## A0A0D3BN13 (Aldedh domain-containing protein), Brassica oleracea

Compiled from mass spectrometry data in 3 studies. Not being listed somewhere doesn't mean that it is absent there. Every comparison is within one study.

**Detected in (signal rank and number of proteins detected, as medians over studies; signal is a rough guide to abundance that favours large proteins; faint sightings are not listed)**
• fermented cabbage (microbial community with Brassica oleracea); no. 200 of 1000 (1 study)
• leaf; no. 1600 of 5200 (1 study)

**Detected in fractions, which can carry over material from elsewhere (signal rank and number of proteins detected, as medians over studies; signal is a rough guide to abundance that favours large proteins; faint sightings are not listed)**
• apoplast, extracellular vesicles; no. 91 of 890 (1 study)